**p38b Mitogen-activated protein kinase p38b in Drosophila melanogaster**

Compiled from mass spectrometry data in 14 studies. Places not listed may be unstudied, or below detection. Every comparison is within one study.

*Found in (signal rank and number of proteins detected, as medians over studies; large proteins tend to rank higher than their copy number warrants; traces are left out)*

  preblastoderm embryo extract: no. 670 of 2500 (1 study)
  whole body: no. 970 of 4900 (2 studies, 760 to 1200)
  head: no. 1000 of 4600 (4 studies, 490 to 1300)
  S2R+ cells: no. 1200 of 4200 (1 study)
  S2 cells (Drosophila melanogaster with Cricket paralysis virus): no. 690 of 1400 (1 study)
  S2 cells: no. 710 of 1400 (1 study)
  midgut: no. 880 of 1900 (2 studies, 800 to 960)
  testis: no. 2500 of 5700 (1 study)
  prepupa: no. 4700 of 6900 (1 study)

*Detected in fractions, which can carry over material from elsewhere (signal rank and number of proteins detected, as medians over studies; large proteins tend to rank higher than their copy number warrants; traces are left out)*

  L2-4 cells, cytoplasm: no. 640 of 3300 (1 study)
  L2-4 cells, membranes: no. 1100 of 3900 (1 study)

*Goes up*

  P. entomophila infection (16 h) vs uninfected [dissected guts of adult male Drosophila melanogaster]: 2x (n=5)
  P. entomophila infection (16 h) vs uninfected [dissected guts of adult female Drosophila melanogaster]: 1.7x (n=5)